**Cyclin-G-associated kinase (Gak), Rattus norvegicus**

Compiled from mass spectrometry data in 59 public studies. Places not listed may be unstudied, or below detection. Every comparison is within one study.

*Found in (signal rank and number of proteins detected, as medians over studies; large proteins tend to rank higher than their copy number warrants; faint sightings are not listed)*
• spinal cord — no. 430 of 6200 (3 studies, 280 to 1600)
• lateral septum — no. 520 of 3800 (1 study)
• bone marrow mesenchymal stromal cells — no. 1000 of 7300 (1 study)
• medial prefrontal cortex — no. 930 of 4500 (1 study)
• NR8383 cells — no. 900 of 3700 (2 studies, 770 to 1000)
• neurointermediate lobe of pituitary — no. 1400 of 7400 (2 studies, 1200 to 1700)
• frontal cortex — no. 1300 of 5800 (2 studies, 730 to 1900)
• prostate — no. 1100 of 3900 (1 study)
• nucleus accumbens — no. 1400 of 5900 (2 studies, 770 to 2100)
• NR8383 macrophages — no. 680 of 1300 (1 study)
• medial amygdala — no. 1400 of 4500 (1 study)
• hippocampus — no. 1500 of 4600 (8 studies, middle half 1100 to 1800)
• submandibular gland — no. 1500 of 4700 (1 study)
• cerebellum molecular layer — no. 1700 of 5100 (1 study)
• cortical neurons — no. 1600 of 4700 (1 study)
• INS-1 cells — no. 1700 of 5000 (1 study)
• visual cortex — no. 1100 of 1900 (1 study)
• cardiomyocytes — no. 1900 of 5500 (1 study)
• right atrium — no. 1900 of 5700 (1 study)
• right ventricle — no. 1500 of 3200 (2 studies, 610 to 2400)
• brain — no. 1500 of 3300 (6 studies, 1300 to 1900)
• left ventricle — no. 2100 of 5400 (1 study)
• cerebellar white matter — no. 2000 of 4900 (1 study)
• liver — no. 1700 of 3500 (9 studies, middle half 1500 to 1900)
• spleen — no. 1500 of 2600 (1 study)
• left atrium — no. 2200 of 5600 (1 study)
• lung — no. 2100 of 5100 (3 studies, 1600 to 3500)
• INS-1 832/13 cells — no. 1700 of 3200 (1 study)
• R28 cells — no. 2000 of 4200 (1 study)
• heart primordium — no. 2600 of 7200 (1 study)
• INS-1E cells — no. 3400 of 10000 (1 study)
• thymus — no. 2100 of 3800 (1 study)
• kidney — no. 2600 of 5100 (5 studies, 1600 to 3100)
• neocortex — no. 2100 of 3300 (1 study)
• primitive heart tube — no. 3100 of 7100 (1 study)
• trigeminal ganglion — no. 2700 of 4800 (1 study)
• heart — no. 3300 of 6700 (1 study)
• kidney tubules — no. 3100 of 5900 (1 study)
• cerebral cortex — no. 2600 of 3900 (1 study)
• testis — no. 2700 of 4200 (2 studies, 1800 to 3600)
• cultured neuronal cells — no. 3400 of 6300 (1 study)
• glomerulus — no. 3800 of 6200 (1 study)

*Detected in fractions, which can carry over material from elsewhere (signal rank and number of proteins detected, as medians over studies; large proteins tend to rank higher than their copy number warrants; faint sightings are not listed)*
• frontal cortex, synaptosomes — no. 710 of 6700 (1 study)
• hippocampus, synaptoneurosomes — no. 710 of 3800 (1 study)
• cultured neurons, membranes — no. 620 of 2300 (1 study)
• INS-1E cells, nucleus — no. 1700 of 9300 (1 study)

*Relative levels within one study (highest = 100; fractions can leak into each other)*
• fractions of INS-1E cells: nucleus 100, membranes 40, whole 35, cytoplasm 25

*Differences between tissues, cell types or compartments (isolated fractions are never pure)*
• Rattus norvegicus INS-1E cells; cytoplasm vs total lysate: 1.8-fold lower (n=3)
• Rattus norvegicus INS-1E cells; nucleus vs total lysate: 2.7-fold higher (n=3)
• Rattus norvegicus; lung vs kidney: 1.6-fold lower (n=4)